## fabD Malonyl CoA-acyl carrier protein transacylase in Yersinia pestis

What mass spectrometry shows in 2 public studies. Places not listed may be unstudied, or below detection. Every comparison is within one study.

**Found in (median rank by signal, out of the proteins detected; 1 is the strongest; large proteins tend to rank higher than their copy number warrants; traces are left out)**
* cultured cells | rank 650 of 1600 (1 study)
* flea proventriculus (Yersinia pestis with Xenopsylla cheopis) | rank 720 of 1300 (1 study)

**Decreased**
* hdfR deletion vs wild type, grown at 21 °C — Yersinia pestis KIM10+ grown in LB broth at 21 °C to mid-exponential phase — 1.6x (n=5)